== MT-ND1 (NADH-ubiquinone oxidoreductase chain 1) in Bos taurus ==

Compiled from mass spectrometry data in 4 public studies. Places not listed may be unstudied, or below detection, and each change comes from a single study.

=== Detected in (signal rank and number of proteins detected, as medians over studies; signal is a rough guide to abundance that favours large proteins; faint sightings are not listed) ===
sperm | #940 of 1400 (1 study)
kidney | #2400 of 5200 (1 study)
granulosa cells | #2800 of 4100 (1 study)

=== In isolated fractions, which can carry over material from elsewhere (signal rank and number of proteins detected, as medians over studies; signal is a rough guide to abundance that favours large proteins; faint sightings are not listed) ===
heart, mitochondria | #90 of 3500 (1 study)